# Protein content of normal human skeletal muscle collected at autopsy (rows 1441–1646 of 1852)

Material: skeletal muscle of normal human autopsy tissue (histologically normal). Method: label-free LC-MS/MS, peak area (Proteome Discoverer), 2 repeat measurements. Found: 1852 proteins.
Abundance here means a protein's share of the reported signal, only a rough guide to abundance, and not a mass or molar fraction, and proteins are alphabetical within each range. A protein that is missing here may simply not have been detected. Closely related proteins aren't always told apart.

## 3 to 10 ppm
{"Gene": "AARS1", "Name": "Alanine--tRNA ligase, cytoplasmic"}
{"Gene": "ABCA8", "Name": "ABC-type organic anion transporter ABCA8"}
{"Gene": "ABCE1", "Name": "ATP-binding cassette sub-family E member 1"}
{"Gene": "ACSS2", "Name": "Acetyl-coenzyme A synthetase, cytoplasmic"}
{"Gene": "ACYP1", "Name": "Acylphosphatase-1"}
{"Gene": "ADH7", "Name": "All-trans-retinol dehydrogenase [NAD(+)] ADH7"}
{"Gene": "ADPRH", "Name": "ADP-ribosylhydrolase ARH1"}
{"Gene": "AFM", "Name": "Afamin"}
{"Gene": "AHCYL1", "Name": "S-adenosylhomocysteine hydrolase-like protein 1"}
{"Gene": "AHCYL2", "Name": "Adenosylhomocysteinase 3"}
{"Gene": "AHSP", "Name": "Alpha-hemoglobin-stabilizing protein"}
{"Gene": "ALPK3", "Name": "Alpha-protein kinase 3"}
{"Gene": "ANK2", "Name": "Ankyrin-2"}
{"Gene": "ANP32E", "Name": "Acidic leucine-rich nuclear phosphoprotein 32 family member E"}
{"Gene": "ARCN1", "Name": "Coatomer subunit delta"}
{"Gene": "ARSB", "Name": "Arylsulfatase B"}
{"Gene": "ATP6V1E1", "Name": "V-type proton ATPase subunit E 1"}
{"Gene": "ATPAF1", "Name": "ATP synthase mitochondrial F1 complex assembly factor 1"}
{"Gene": "ATPAF2", "Name": "ATP synthase mitochondrial F1 complex assembly factor 2"}
{"Gene": "BABAM1", "Name": "BRISC and BRCA1-A complex member 1"}
{"Gene": "BAG2", "Name": "BAG family molecular chaperone regulator 2"}
{"Gene": "BAG6", "Name": "Large proline-rich protein BAG6"}
{"Gene": "BBS1", "Name": "BBSome complex member BBS1"}
{"Gene": "BTD", "Name": "Biotinidase"}
{"Gene": "CAPRIN1", "Name": "Caprin-1"}
{"Gene": "CAPZB", "Name": "F-actin-capping protein subunit beta"}
{"Gene": "CARS1", "Name": "Cysteine--tRNA ligase, cytoplasmic"}
{"Gene": "CASTOR2", "Name": "Cytosolic arginine sensor for mTORC1 subunit 2"}
{"Gene": "CBFB", "Name": "Core-binding factor subunit beta"}
{"Gene": "CC2D1B", "Name": "Coiled-coil and C2 domain-containing protein 1B"}
{"Gene": "CCDC43", "Name": "Coiled-coil domain-containing protein 43"}
{"Gene": "CDNF", "Name": "Cerebral dopamine neurotrophic factor"}
{"Gene": "CEP290", "Name": "Centrosomal protein of 290 kDa"}
{"Gene": "CHORDC1", "Name": "Cysteine and histidine-rich domain-containing protein 1"}
{"Gene": "CLGN", "Name": "Calmegin"}
{"Gene": "CLUH", "Name": "Clustered mitochondria protein homolog"}
{"Gene": "COL1A1", "Name": "Collagen alpha-1(I) chain"}
{"Gene": "COL4A3", "Name": "Collagen alpha-3(IV) chain"}
{"Gene": "COPS8", "Name": "COP9 signalosome complex subunit 8"}
{"Gene": "COQ7", "Name": "NADPH-dependent 3-demethoxyubiquinone 3-hydroxylase, mitochondrial"}
{"Gene": "COX20", "Name": "Cytochrome c oxidase assembly protein COX20, mitochondrial"}
{"Gene": "CPNE1", "Name": "Copine-1"}
{"Gene": "CUL2", "Name": "Cullin-2"}
{"Gene": "CUL3", "Name": "Cullin-3"}
{"Gene": "DAD1", "Name": "Dolichyl-diphosphooligosaccharide--protein glycosyltransferase subunit DAD1"}
{"Gene": "DCTN4", "Name": "Dynactin subunit 4"}
{"Gene": "DDRGK1", "Name": "DDRGK domain-containing protein 1"}
{"Gene": "DDX17", "Name": "Probable ATP-dependent RNA helicase DDX17"}
{"Gene": "DDX19B", "Name": "ATP-dependent RNA helicase DDX19B"}
{"Gene": "DFFA", "Name": "DNA fragmentation factor subunit alpha"}
{"Gene": "DHRS11", "Name": "Dehydrogenase/reductase SDR family member 11"}
{"Gene": "DHRS7B", "Name": "Dehydrogenase/reductase SDR family member 7B"}
{"Gene": "DNAJC11", "Name": "DnaJ homolog subfamily C member 11"}
{"Gene": "DPP7", "Name": "Dipeptidyl peptidase 2"}
{"Gene": "DUOX1", "Name": "Dual oxidase 1"}
{"Gene": "DYNC1I2", "Name": "Cytoplasmic dynein 1 intermediate chain 2"}
{"Gene": "DYNC1LI1", "Name": "Cytoplasmic dynein 1 light intermediate chain 1"}
{"Gene": "EEA1", "Name": "Early endosome antigen 1"}
{"Gene": "EIF4G3", "Name": "Eukaryotic translation initiation factor 4 gamma 3"}
{"Gene": "EPDR1", "Name": "Mammalian ependymin-related protein 1"}
{"Gene": "ESRP1", "Name": "Epithelial splicing regulatory protein 1"}
{"Gene": "ESRP2", "Name": "Epithelial splicing regulatory protein 2"}
{"Gene": "FAM114A1", "Name": "Protein NOXP20"}
{"Gene": "FKBP5", "Name": "Peptidyl-prolyl cis-trans isomerase FKBP5"}
{"Gene": "FLOT1", "Name": "Flotillin-1"}
{"Gene": "FUCA1", "Name": "Tissue alpha-L-fucosidase"}
{"Gene": "GABARAPL2", "Name": "Gamma-aminobutyric acid receptor-associated protein-like 2"}
{"Gene": "GMPR", "Name": "GMP reductase 1"}
{"Gene": "GOLGA8F", "Name": "Putative golgin subfamily A member 8F/8G"}
{"Gene": "GPC1", "Name": "Glypican-1"}
{"Gene": "GPHN", "Name": "Gephyrin"}
{"Gene": "GPT2", "Name": "Alanine aminotransferase 2"}
{"Gene": "H6PD", "Name": "GDH/6PGL endoplasmic bifunctional protein"}
{"Gene": "HARS1", "Name": "Histidine--tRNA ligase, cytoplasmic"}
{"Gene": "HARS2", "Name": "Histidine--tRNA ligase, mitochondrial"}
{"Gene": "HDDC2", "Name": "5'-deoxynucleotidase HDDC2"}
{"Gene": "HDHD3", "Name": "Haloacid dehalogenase-like hydrolase domain-containing protein 3"}
{"Gene": "HDHD5", "Name": "Haloacid dehalogenase-like hydrolase domain-containing 5"}
{"Gene": "HERC4", "Name": "Probable E3 ubiquitin-protein ligase HERC4"}
{"Gene": "HIKESHI", "Name": "Protein Hikeshi"}
{"Gene": "HNRNPA0", "Name": "Heterogeneous nuclear ribonucleoprotein A0"}
{"Gene": "HNRNPA3", "Name": "Heterogeneous nuclear ribonucleoprotein A3"}
{"Gene": "HNRNPUL2", "Name": "Heterogeneous nuclear ribonucleoprotein U-like protein 2"}
{"Gene": "HOMER1", "Name": "Homer protein homolog 1"}
{"Gene": "HSPBP1", "Name": "Hsp70-binding protein 1"}
{"Gene": "HUWE1", "Name": "E3 ubiquitin-protein ligase HUWE1"}
{"Gene": "IARS2", "Name": "Isoleucine--tRNA ligase, mitochondrial"}
{"Gene": "IGHV1-3", "Name": "Immunoglobulin heavy variable 1-3"}
{"Gene": "IGHV3-30", "Name": "Immunoglobulin heavy variable 3-30"}
{"Gene": "IST1", "Name": "IST1 homolog"}
{"Gene": "ITGA7", "Name": "Integrin alpha-7"}
{"Gene": "JCHAIN", "Name": "Immunoglobulin J chain"}
{"Gene": "KPNA1", "Name": "Importin subunit alpha-5"}
{"Gene": "LDHD", "Name": "Probable D-lactate dehydrogenase, mitochondrial"}
{"Gene": "LGALS3", "Name": "Galectin-3"}
{"Gene": "LIMCH1", "Name": "LIM and calponin homology domains-containing protein 1"}
{"Gene": "LMNB2", "Name": "Lamin-B2"}
{"Gene": "LRRC59", "Name": "Leucine-rich repeat-containing protein 59"}
{"Gene": "LZIC", "Name": "Protein LZIC"}
{"Gene": "MAPRE1", "Name": "Microtubule-associated protein RP/EB family member 1"}
{"Gene": "MAPRE3", "Name": "Microtubule-associated protein RP/EB family member 3"}
{"Gene": "MDP1", "Name": "Magnesium-dependent phosphatase 1"}
{"Gene": "METAP1", "Name": "Methionine aminopeptidase 1"}
{"Gene": "METTL26", "Name": "Methyltransferase-like 26"}
{"Gene": "MFN2", "Name": "Mitofusin-2"}
{"Gene": "MLEC", "Name": "Malectin"}
{"Gene": "MOB1B", "Name": "MOB kinase activator 1B"}
{"Gene": "MOGS", "Name": "Mannosyl-oligosaccharide glucosidase"}
{"Gene": "MRPL38", "Name": "Large ribosomal subunit protein mL38"}
{"Gene": "MRPS17", "Name": "Small ribosomal subunit protein uS17m"}
{"Gene": "MSRB3", "Name": "Methionine-R-sulfoxide reductase B3"}
{"Gene": "MTHFD1", "Name": "C-1-tetrahydrofolate synthase, cytoplasmic"}
{"Gene": "MTX2", "Name": "Metaxin-2"}
{"Gene": "MYCBP", "Name": "c-Myc-binding protein"}
{"Gene": "MYDGF", "Name": "Myeloid-derived growth factor"}
{"Gene": "MYL7", "Name": "Myosin regulatory light chain 2, atrial isoform"}
{"Gene": "NAA50", "Name": "N-alpha-acetyltransferase 50"}
{"Gene": "NAPRT", "Name": "Nicotinate phosphoribosyltransferase"}
{"Gene": "NDUFA6", "Name": "NADH dehydrogenase [ubiquinone] 1 alpha subcomplex subunit 6"}
{"Gene": "NDUFS7", "Name": "NADH dehydrogenase [ubiquinone] iron-sulfur protein 7, mitochondrial"}
{"Gene": "NDUFV3", "Name": "NADH dehydrogenase [ubiquinone] flavoprotein 3, mitochondrial"}
{"Gene": "NMT1", "Name": "Glycylpeptide N-tetradecanoyltransferase 1"}
{"Gene": "NRAP", "Name": "Nebulin-related-anchoring protein"}
{"Gene": "NT5C1A", "Name": "Cytosolic 5'-nucleotidase 1A"}
{"Gene": "NUBP1", "Name": "Cytosolic Fe-S cluster assembly factor NUBP1"}
{"Gene": "NUDT21", "Name": "Cleavage and polyadenylation specificity factor subunit 5"}
{"Gene": "NUDT9", "Name": "ADP-ribose pyrophosphatase, mitochondrial"}
{"Gene": "OPTN", "Name": "Optineurin"}
{"Gene": "OSTF1", "Name": "Osteoclast-stimulating factor 1"}
{"Gene": "P4HA1", "Name": "Prolyl 4-hydroxylase subunit alpha-1"}
{"Gene": "PAFAH1B3", "Name": "Platelet-activating factor acetylhydrolase IB subunit alpha1"}
{"Gene": "PDIA4", "Name": "Protein disulfide-isomerase A4"}
{"Gene": "PEX19", "Name": "Peroxisomal biogenesis factor 19"}
{"Gene": "PFKFB2", "Name": "6-phosphofructo-2-kinase/fructose-2,6-bisphosphatase 2"}
{"Gene": "PFKFB3", "Name": "6-phosphofructo-2-kinase/fructose-2,6-bisphosphatase 3"}
{"Gene": "PFKFB4", "Name": "6-phosphofructo-2-kinase/fructose-2,6-bisphosphatase 4"}
{"Gene": "PGM2", "Name": "Phosphopentomutase"}
{"Gene": "PGM2L1", "Name": "Glucose 1,6-bisphosphate synthase"}
{"Gene": "PHKG1", "Name": "Phosphorylase b kinase gamma catalytic chain, skeletal muscle/heart isoform"}
{"Gene": "PLAA", "Name": "Phospholipase A-2-activating protein"}
{"Gene": "PLCD4", "Name": "1-phosphatidylinositol 4,5-bisphosphate phosphodiesterase delta-4"}
{"Gene": "PLS1", "Name": "Plastin-1"}
{"Gene": "PLS3", "Name": "Plastin-3"}
{"Gene": "PMPCB", "Name": "Mitochondrial-processing peptidase subunit beta"}
{"Gene": "PNPT1", "Name": "Polyribonucleotide nucleotidyltransferase 1, mitochondrial"}
{"Gene": "PPP1R14B", "Name": "Protein phosphatase 1 regulatory subunit 14B"}
{"Gene": "PPT1", "Name": "Palmitoyl-protein thioesterase 1"}
{"Gene": "QKI", "Name": "KH domain-containing RNA-binding protein QKI"}
{"Gene": "RAB5C", "Name": "Ras-related protein Rab-5C"}
{"Gene": "RALA", "Name": "Ras-related protein Ral-A"}
{"Gene": "RCN2", "Name": "Reticulocalbin-2"}
{"Gene": "RMDN1", "Name": "Regulator of microtubule dynamics protein 1"}
{"Gene": "RPS24", "Name": "Small ribosomal subunit protein eS24"}
{"Gene": "RPS26", "Name": "Small ribosomal subunit protein eS26"}
{"Gene": "RPS6KA1", "Name": "Ribosomal protein S6 kinase alpha-1"}
{"Gene": "RTCA", "Name": "RNA 3'-terminal phosphate cyclase"}
{"Gene": "SBDS", "Name": "Ribosome maturation protein SBDS"}
{"Gene": "SCFD1", "Name": "Sec1 family domain-containing protein 1"}
{"Gene": "SCO1", "Name": "Protein SCO1 homolog, mitochondrial"}
{"Gene": "SEPTIN9", "Name": "Septin-9"}
{"Gene": "SERBP1", "Name": "SERPINE1 mRNA-binding protein 1"}
{"Gene": "SERPINC1", "Name": "Antithrombin-III"}
{"Gene": "SERPIND1", "Name": "Heparin cofactor 2"}
{"Gene": "SF3B1", "Name": "Splicing factor 3B subunit 1"}
{"Gene": "SLC25A20", "Name": "Mitochondrial carnitine/acylcarnitine carrier protein"}
{"Gene": "SLC2A1", "Name": "Solute carrier family 2, facilitated glucose transporter member 1"}
{"Gene": "SLC2A4", "Name": "Solute carrier family 2, facilitated glucose transporter member 4"}
{"Gene": "SMYD5", "Name": "Protein-lysine N-trimethyltransferase SMYD5"}
{"Gene": "SP100", "Name": "Nuclear autoantigen Sp-100"}
{"Gene": "SRI", "Name": "Sorcin"}
{"Gene": "SRPRB", "Name": "Signal recognition particle receptor subunit beta"}
{"Gene": "SSR1", "Name": "Translocon-associated protein subunit alpha"}
{"Gene": "STX4", "Name": "Syntaxin-4"}
{"Gene": "SVIL", "Name": "Supervillin"}
{"Gene": "SYNJ2BP", "Name": "Synaptojanin-2-binding protein"}
{"Gene": "TACC2", "Name": "Transforming acidic coiled-coil-containing protein 2"}
{"Gene": "TACO1", "Name": "Translational activator of cytochrome c oxidase 1"}
{"Gene": "TARS1", "Name": "Threonine--tRNA ligase 1, cytoplasmic"}
{"Gene": "TBC1D13", "Name": "TBC1 domain family member 13"}
{"Gene": "TBCB", "Name": "Tubulin-folding cofactor B"}
{"Gene": "TBCE", "Name": "Tubulin-specific chaperone E"}
{"Gene": "TFAM", "Name": "Transcription factor A, mitochondrial"}
{"Gene": "THAP4", "Name": "Peroxynitrite isomerase THAP4"}
{"Gene": "TIPRL", "Name": "TIP41-like protein"}
{"Gene": "TMED7", "Name": "Transmembrane emp24 domain-containing protein 7"}
{"Gene": "TMEM11", "Name": "Transmembrane protein 11, mitochondrial"}
{"Gene": "TMEM167A", "Name": "Protein kish-A"}
{"Gene": "TMEM33", "Name": "Transmembrane protein 33"}
{"Gene": "TMEM38A", "Name": "Trimeric intracellular cation channel type A"}
{"Gene": "TMEM65", "Name": "Transmembrane protein 65"}
{"Gene": "TMSB10", "Name": "Thymosin beta-10"}
{"Gene": "TNXB", "Name": "Tenascin-X"}
{"Gene": "TOLLIP", "Name": "Toll-interacting protein"}
{"Gene": "TRA2A", "Name": "Transformer-2 protein homolog alpha"}
{"Gene": "TRIM55", "Name": "Tripartite motif-containing protein 55"}
{"Gene": "TRIP10", "Name": "Cdc42-interacting protein 4"}
{"Gene": "TSG101", "Name": "Tumor susceptibility gene 101 protein"}
{"Gene": "TTR", "Name": "Transthyretin"}
{"Gene": "TWF2", "Name": "Twinfilin-2"}
{"Gene": "TXNDC5", "Name": "Thioredoxin domain-containing protein 5"}
{"Gene": "UBE2K", "Name": "Ubiquitin-conjugating enzyme E2 K"}
{"Gene": "UBE2R2", "Name": "Ubiquitin-conjugating enzyme E2 R2"}
{"Gene": "UFD1", "Name": "Ubiquitin recognition factor in ER-associated degradation protein 1"}
{"Gene": "VPS4B", "Name": "Vacuolar protein sorting-associated protein 4B"}
{"Gene": "VTN", "Name": "Vitronectin"}
{"Gene": "XRCC5", "Name": "X-ray repair cross-complementing protein 5"}